== Bacillus subtilis rplJ, Large ribosomal subunit protein uL10 ==

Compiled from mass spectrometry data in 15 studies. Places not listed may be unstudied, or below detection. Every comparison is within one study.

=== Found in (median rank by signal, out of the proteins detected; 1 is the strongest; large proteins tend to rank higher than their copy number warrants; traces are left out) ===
- pellicle biofilm | no. 62 of 2500 (1 study)
- cultured cells | no. 53 of 1600 (9 studies, middle half 36 to 94)
- spores and germinating cells | no. 110 of 1500 (1 study)
- spores | no. 200 of 1500 (2 studies, 74 to 320)

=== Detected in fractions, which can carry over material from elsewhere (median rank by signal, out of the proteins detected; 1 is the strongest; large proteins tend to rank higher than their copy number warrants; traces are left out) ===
- cultured cells, soluble fraction | no. 34 of 1700 (1 study)
- cultured cells, cytosol | no. 46 of 930 (2 studies, 26 to 67)

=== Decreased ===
- 3% ethanol (60 min) vs untreated, in stressosome deletion strain [Bacillus subtilis PY79 cells with clean deletion of rsbRA-rsbS and all other stressosome components]: 1.7x (n=3)
- 3% ethanol (60 min) vs untreated, in rsbRA/rsbS stop-codon strain [Bacillus subtilis PY79 cells with stop codons in rsbRA and rsbS and deletion of other stressosome components]: 1.6x (n=3)
- 60 min at 54 °C vs before heat shock, wild type [Bacillus subtilis cultures grown in LB medium at 37 °C]: 1.7x (n=3)
- transition phase vs late exponential phase, wild type [Bacillus subtilis 168 cells grown in LB]: 1.7x (n=4)
- 20 h vs 8 h of biofilm growth [pellicle biofilm of Bacillus subtilis NCIB 3610]: 1.7x (n=3)
- 32 h vs 8 h of biofilm growth [pellicle biofilm of Bacillus subtilis NCIB 3610]: 2x (n=3)